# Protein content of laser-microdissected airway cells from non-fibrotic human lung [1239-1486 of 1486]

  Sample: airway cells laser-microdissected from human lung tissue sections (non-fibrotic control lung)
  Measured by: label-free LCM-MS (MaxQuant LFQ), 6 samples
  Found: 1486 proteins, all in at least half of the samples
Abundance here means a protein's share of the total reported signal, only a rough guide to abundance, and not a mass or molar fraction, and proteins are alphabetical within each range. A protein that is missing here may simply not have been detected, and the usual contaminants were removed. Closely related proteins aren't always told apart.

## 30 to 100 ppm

| gene | protein name |
| --- | --- |
| ACAD8 | Isobutyryl-CoA dehydrogenase, mitochondrial |
| ACADS | Short-chain specific acyl-CoA dehydrogenase, mitochondrial |
| ACAT2 | Acetyl-CoA acetyltransferase, cytosolic |
| ACSS1 | Acetyl-coenzyme A synthetase 2-like, mitochondrial |
| ADAR | Double-stranded RNA-specific adenosine deaminase |
| AFG3L2 | Mitochondrial inner membrane m-AAA protease component AFG3L2 |
| AHSG | Alpha-2-HS-glycoprotein |
| AIMP1 | Aminoacyl tRNA synthase complex-interacting multifunctional protein 1 |
| AIP | AH receptor-interacting protein |
| AK3 | GTP:AMP phosphotransferase AK3, mitochondrial |
| AK7 | Adenylate kinase 7 |
| ALAD | Delta-aminolevulinic acid dehydratase |
| ANP32B | Acidic leucine-rich nuclear phosphoprotein 32 family member B |
| AP1M2 | AP-1 complex subunit mu-2 |
| ARL3 | ADP-ribosylation factor-like protein 3 |
| ATP6V1G1/ATP6V1G2 | V-type proton ATPase subunit G 1 |
| BAG6 | Large proline-rich protein BAG6 |
| BLVRA | Biliverdin reductase A |
| BPNT1 | 3'(2'),5'-bisphosphate nucleotidase 1 |
| CAPRIN1 | Caprin-1 |
| CAVIN2 | Caveolae-associated protein 2 |
| CCDC17 | Coiled-coil domain-containing protein 17 |
| CCDC170 | Coiled-coil domain-containing protein 170 |
| CCDC8 | Coiled-coil domain-containing protein 8 |
| CEP131 | Centrosomal protein of 131 kDa |
| CFAP107 | Cilia- and flagella-associated protein 107 |
| CFAP157 | Cilia- and flagella-associated protein 157 |
| CFAP53 | Cilia- and flagella-associated protein 53 |
| CIB1 | Calcium and integrin-binding protein 1 |
| CKMT1A | Creatine kinase U-type, mitochondrial |
| CLINT1 | Clathrin interactor 1 |
| CNN2 | Calponin-2 |
| COPB1 | Coatomer subunit beta |
| COPS5 | COP9 signalosome complex subunit 5 |
| COPS6 | COP9 signalosome complex subunit 6 |
| CP | Ceruloplasmin |
| CTBP2 | C-terminal-binding protein 2 |
| CTSC | Dipeptidyl peptidase 1 |
| CTSG | Cathepsin G |
| CYC1 | Cytochrome c1, heme protein, mitochondrial |
| DNAH11 | Dynein axonemal heavy chain 11 |
| DNAH6 | Dynein axonemal heavy chain 6 |
| DNAI2 | Dynein axonemal intermediate chain 2 |
| DNAJB11 | DnaJ homolog subfamily B member 11 |
| DRG1 | Developmentally-regulated GTP-binding protein 1 |
| EIF3E | Eukaryotic translation initiation factor 3 subunit E |
| EMC1 | ER membrane protein complex subunit 1 |
| ETFA | Electron transfer flavoprotein subunit alpha, mitochondrial |
| FBL | rRNA 2'-O-methyltransferase fibrillarin |
| FGG | Fibrinogen gamma chain |
| FMO3 | Flavin-containing monooxygenase 3 |
| FTH1 | Ferritin heavy chain |
| GC | Vitamin D-binding protein |
| GMPPA | Mannose-1-phosphate guanylyltransferase regulatory subunit alpha |
| GNAQ | Guanine nucleotide-binding protein G(q) subunit alpha |
| GOLGB1 | Golgin subfamily B member 1 |
| GRB2 | Growth factor receptor-bound protein 2 |
| GSPT1/GSPT2 | Eukaryotic peptide chain release factor GTP-binding subunit ERF3A |
| HGS | Hepatocyte growth factor-regulated tyrosine kinase substrate |
| HNRNPAB | Heterogeneous nuclear ribonucleoprotein A/B |
| HUWE1 | E3 ubiquitin-protein ligase HUWE1 |
| IMPDH2 | Inosine-5'-monophosphate dehydrogenase 2 |
| LAMC1 | Laminin subunit gamma-1 |
| LGALS9 | Galectin-9 |
| LRRC59 | Leucine-rich repeat-containing protein 59 |
| LSM3 | U6 snRNA-associated Sm-like protein LSm3 |
| LUC7L3 | Luc7-like protein 3 |
| M6PR | Cation-dependent mannose-6-phosphate receptor |
| MAP1B | Microtubule-associated protein 1B |
| MCCC2 | Methylcrotonoyl-CoA carboxylase beta chain, mitochondrial |
| MCU | Calcium uniporter protein, mitochondrial |
| MUC1 | Mucin-1 |
| MYLK | Myosin light chain kinase, smooth muscle |
| MYO1D | Unconventional myosin-Id |
| MYO6 | Unconventional myosin-VI |
| NAPA | Alpha-soluble NSF attachment protein |
| NASP | Nuclear autoantigenic sperm protein |
| NDUFA13 | NADH dehydrogenase [ubiquinone] 1 alpha subcomplex subunit 13 |
| NDUFS2 | NADH dehydrogenase [ubiquinone] iron-sulfur protein 2, mitochondrial |
| NME9 | Thioredoxin domain-containing protein 6 |
| NPEPL1 | Probable aminopeptidase NPEPL1 |
| OSTF1 | Osteoclast-stimulating factor 1 |
| PABPC4 | Polyadenylate-binding protein 4 |
| PDXDC1 | Pyridoxal-dependent decarboxylase domain-containing protein 1 |
| PFKP | ATP-dependent 6-phosphofructokinase, platelet type |
| PHYHD1 | Phytanoyl-CoA dioxygenase domain-containing protein 1 |
| PITPNM1 | Membrane-associated phosphatidylinositol transfer protein 1 |
| PITRM1 | Presequence protease, mitochondrial |
| PLD3 | 5'-3' exonuclease PLD3 |
| PLEKHA5 | Pleckstrin homology domain-containing family A member 5 |
| PLEKHA7 | Pleckstrin homology domain-containing family A member 7 |
| PLXNB2 | Plexin-B2 |
| PMM2 | Phosphomannomutase 2 |
| PNP | Purine nucleoside phosphorylase |
| POLR2B | DNA-directed RNA polymerase II subunit RPB2 |
| PPA2 | Inorganic pyrophosphatase 2, mitochondrial |
| PRKAA1 | 5'-AMP-activated protein kinase catalytic subunit alpha-1 |
| PRKAR1A | cAMP-dependent protein kinase type I-alpha regulatory subunit |
| PRPF19 | Pre-mRNA-processing factor 19 |
| PRPF31 | U4/U6 small nuclear ribonucleoprotein Prp31 |
| PRPF6 | Pre-mRNA-processing factor 6 |
| PSMC6 | 26S proteasome regulatory subunit 10B |
| PTPN23 | Tyrosine-protein phosphatase non-receptor type 23 |
| RCC2 | Protein RCC2 |
| RMDN3 | Regulator of microtubule dynamics protein 3 |
| RRAS2 | Ras-related protein R-Ras2 |
| RRM2B | Ribonucleoside-diphosphate reductase subunit M2 B |
| S100A14 | Protein S100-A14 |
| SACM1L | Phosphatidylinositol-3-phosphatase SAC1 |
| SBDS | Ribosome maturation protein SBDS |
| SCAMP3 | Secretory carrier-associated membrane protein 3 |
| SEC24C | Protein transport protein Sec24C |
| SEC61B | Protein transport protein Sec61 subunit beta |
| SEC63 | Translocation protein SEC63 homolog |
| SERPINA3 | Alpha-1-antichymotrypsin |
| SERPINF1 | Pigment epithelium-derived factor |
| SLC27A2 | Long-chain fatty acid transport protein 2 |
| SLC4A1 | Band 3 anion transport protein |
| SMARCA2 | SWI/SNF-related matrix-associated actin-dependent regulator of chromatin subfamily A member 2 |
| SMARCA5 | SWI/SNF-related matrix-associated actin-dependent regulator of chromatin subfamily A member 5 |
| SMC3 | Structural maintenance of chromosomes protein 3 |
| SMPD2 | Sphingomyelin phosphodiesterase 2 |
| SNU13 | NHP2-like protein 1 |
| SNX1 | Sorting nexin-1 |
| SPEF1 | Sperm flagellar protein 1 |
| SRP9 | Signal recognition particle 9 kDa protein |
| SRPRB | Signal recognition particle receptor subunit beta |
| SRRM1 | Serine/arginine repetitive matrix protein 1 |
| STAT1 | Signal transducer and activator of transcription 1-alpha/beta |
| SUCLA2 | Succinate--CoA ligase [ADP-forming] subunit beta, mitochondrial |
| SYNE1 | Nesprin-1 |
| TARS1 | Threonine--tRNA ligase 1, cytoplasmic |
| TBL2 | Transducin beta-like protein 2 |
| TCERG1 | Transcription elongation regulator 1 |
| TM9SF1 | Transmembrane 9 superfamily member 1 |
| TMED2 | Transmembrane emp24 domain-containing protein 2 |
| TPD52L2 | Tumor protein D54 |
| TPP2 | Tripeptidyl-peptidase 2 |
| TPPP | Tubulin polymerization-promoting protein |
| TRA2A | Transformer-2 protein homolog alpha |
| TWF1 | Twinfilin-1 |
| TXNL1 | Thioredoxin-like protein 1 |
| U2AF2 | Splicing factor U2AF 65 kDa subunit |
| UBXN10 | UBX domain-containing protein 10 |
| UPF1 | Regulator of nonsense transcripts 1 |
| USP14 | Ubiquitin carboxyl-terminal hydrolase 14 |
| VAMP3 | Vesicle-associated membrane protein 3 |
| VILL | Villin-like protein |
| VPS13C | Intermembrane lipid transfer protein VPS13C |
| VPS36 | Vacuolar protein-sorting-associated protein 36 |
| VPS4B | Vacuolar protein sorting-associated protein 4B |
| XPO1 | Exportin-1 |

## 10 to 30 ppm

| gene | protein |
| --- | --- |
| ABCF1 | ATP-binding cassette sub-family F member 1 |
| ACTL6A | Actin-like protein 6A |
| ADAM10 | Disintegrin and metalloproteinase domain-containing protein 10 |
| AGER | Advanced glycosylation end product-specific receptor |
| ALDH18A1 | Delta-1-pyrroline-5-carboxylate synthase |
| ANP32E | Acidic leucine-rich nuclear phosphoprotein 32 family member E |
| ANXA8L1/ANXA8 | Annexin A8-like protein 1 |
| AP2A1 | AP-2 complex subunit alpha-1 |
| AP2M1 | AP-2 complex subunit mu |
| AP3B1 | AP-3 complex subunit beta-1 |
| ATAD3A | ATPase family AAA domain-containing protein 3A |
| ATP5MG | ATP synthase F(0) complex subunit g, mitochondrial |
| CCDC40 | Coiled-coil domain-containing protein 40 |
| CEP135 | Centrosomal protein of 135 kDa |
| CFAP210 | Cilia- and flagella- associated protein 210 |
| CFAP91 | Cilia- and flagella-associated protein 91 |
| CHLSN | Protein cholesin |
| CLIP1 | CAP-Gly domain-containing linker protein 1 |
| CXADR | Coxsackievirus and adenovirus receptor |
| DCN | Decorin |
| DCTN4 | Dynactin subunit 4 |
| DDX23 | Probable ATP-dependent RNA helicase DDX23 |
| DNAH2 | Dynein axonemal heavy chain 2 |
| DNAH7 | Dynein axonemal heavy chain 7 |
| DNAJA2 | DnaJ homolog subfamily A member 2 |
| EIF3J | Eukaryotic translation initiation factor 3 subunit J |
| EIF4E | Eukaryotic translation initiation factor 4E |
| EIF4G2 | Eukaryotic translation initiation factor 4 gamma 2 |
| ENKUR | Enkurin |
| F2 | Prothrombin |
| GALE | UDP-glucose 4-epimerase |
| GART | Trifunctional purine biosynthetic protein adenosine-3 |
| GNAI1 | Guanine nucleotide-binding protein G(i) subunit alpha-1 |
| GOLGA2 | Golgin subfamily A member 2 |
| GSDMA | Gasdermin-A |
| HEBP2 | Heme-binding protein 2 |
| HLA-DQB1 | HLA class II histocompatibility antigen, DQ beta 1 chain |
| IARS1 | Isoleucine--tRNA ligase, cytoplasmic |
| IFT122 | Intraflagellar transport protein 122 homolog |
| IPO4 | Importin-4 |
| IQCG | Dynein regulatory complex protein 9 |
| LIMD1 | LIM domain-containing protein 1 |
| LPP | Lipoma-preferred partner |
| LRRC45 | Leucine-rich repeat-containing protein 45 |
| MAP7 | Ensconsin |
| MCCC1 | Methylcrotonoyl-CoA carboxylase subunit alpha, mitochondrial |
| MNS1 | Meiosis-specific nuclear structural protein 1 |
| MUC4 | Mucin-4 |
| MYO1B | Unconventional myosin-Ib |
| NAMPT | Nicotinamide phosphoribosyltransferase |
| NDRG2 | Protein NDRG2 |
| NELFB | Negative elongation factor B |
| ODAD3 | Outer dynein arm-docking complex subunit 3 |
| PCCA | Propionyl-CoA carboxylase alpha chain, mitochondrial |
| PCK2 | Phosphoenolpyruvate carboxykinase [GTP], mitochondrial |
| PFDN2 | Prefoldin subunit 2 |
| POF1B | Protein POF1B |
| POLR2E | DNA-directed RNA polymerases I, II, and III subunit RPABC1 |
| PPM1G | Protein phosphatase 1G |
| PPP1CA | Serine/threonine-protein phosphatase PP1-alpha catalytic subunit |
| PREP | Prolyl endopeptidase |
| PRMT5 | Protein arginine N-methyltransferase 5 |
| PSMB9 | Proteasome subunit beta type-9 |
| PSMD12 | 26S proteasome non-ATPase regulatory subunit 12 |
| PSME3 | Proteasome activator complex subunit 3 |
| QSOX1 | Sulfhydryl oxidase 1 |
| RABL2B/RABL2A | Rab-like protein 2B |
| RBPMS | RNA-binding protein with multiple splicing |
| RECQL | ATP-dependent DNA helicase Q1 |
| RPN2 | Dolichyl-diphosphooligosaccharide--protein glycosyltransferase subunit 2 |
| RPRD2 | Regulation of nuclear pre-mRNA domain-containing protein 2 |
| RRAD | GTP-binding protein RAD |
| SCLY | Selenocysteine lyase |
| SCP2 | Sterol carrier protein 2 |
| SMAD3/SMAD2/SMAD9/… | Mothers against decapentaplegic homolog 3 |
| SNTN | Sentan |
| SNX5 | Sorting nexin-5 |
| SPTA1 | Spectrin alpha chain, erythrocytic 1 |
| SRCIN1 | SRC kinase signaling inhibitor 1 |
| SSR1 | Translocon-associated protein subunit alpha |
| STK33 | Serine/threonine-protein kinase 33 |
| STMND1 | Stathmin domain-containing protein 1 |
| TGFBI | Transforming growth factor-beta-induced protein ig-h3 |
| TOMM34 | Mitochondrial import receptor subunit TOM34 |
| TOP2B/TOP2A | DNA topoisomerase 2-beta |
| TRAPPC3 | Trafficking protein particle complex subunit 3 |
| TRIM29 | Tripartite motif-containing protein 29 |
| TRIOBP | TRIO and F-actin-binding protein |
| TTC21B | Tetratricopeptide repeat protein 21B |
| TUBG1/TUBG2 | Tubulin gamma-1 chain |
| UBXN11 | UBX domain-containing protein 11 |
| UQCRFS1/UQCRFS1P1 | Cytochrome b-c1 complex subunit Rieske, mitochondrial |
| UQCRQ | Cytochrome b-c1 complex subunit 8 |

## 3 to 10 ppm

| gene | protein |
| --- | --- |
| LAMA5 | Laminin subunit alpha-5 |

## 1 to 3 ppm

| symbol | name |
| --- | --- |
| EPX | Eosinophil peroxidase |

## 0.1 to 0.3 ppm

| gene name | name |
| --- | --- |
| FCGBP | IgGFc-binding protein |